Title: Saccharomyces cerevisiae Pre-mRNA-splicing factor 8 (PRP8)

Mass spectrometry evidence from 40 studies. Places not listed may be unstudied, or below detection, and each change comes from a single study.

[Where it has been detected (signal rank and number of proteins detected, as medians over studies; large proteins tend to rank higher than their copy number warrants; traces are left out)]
cultured cells | no. 1800 of 3800 (32 studies, middle half 1300 to 2400)

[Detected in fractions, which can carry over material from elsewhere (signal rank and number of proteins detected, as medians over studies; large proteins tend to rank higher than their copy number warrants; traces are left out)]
cultured cells, nucleus | no. 290 of 3400 (1 study)
cultured cells, chromatin | no. 550 of 4300 (2 studies, 490 to 620)
cultured cells, soluble fraction | no. 530 of 1800 (1 study)

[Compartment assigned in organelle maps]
nucleus | yeast cells

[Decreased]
soluble fraction of Saccharomyces cerevisiae cultures; 46 °C for 10 min vs 25 °C: 2.9x (n=3)
soluble fraction of Saccharomyces cerevisiae cultures; 46 °C for 30 min vs 25 °C: quantified only in 25 °C (n=3)

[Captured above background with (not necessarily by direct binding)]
anti-HA pull-downs from Saccharomyces cerevisiae cell lysates; HA-PUB1 WT pull-down vs background control pull-down: 7.3x (n=5)
anti-HA pull-downs from Saccharomyces cerevisiae cell lysates; HA-PUB1 mutant N pull-down vs background control pull-down: 2.6x (n=5)
TAP-tag purifications from Saccharomyces cerevisiae cells vs total protein extract of Saccharomyces cerevisiae cells; Lsm7-TAP pull-down vs total extract: 870x (n=3)
TAP-tag purifications from Saccharomyces cerevisiae cells vs total protein extract of Saccharomyces cerevisiae cells; Pab1-TAP pull-down vs total extract: 8.6x (n=3)

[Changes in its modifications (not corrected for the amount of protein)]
T316 phosphorylation (P33334): Saccharomyces cerevisiae wild-type cells grown in synthetic dextrose complete medium; nitrogen starvation vs exponential growth, wild type: 1.6x higher (n=6)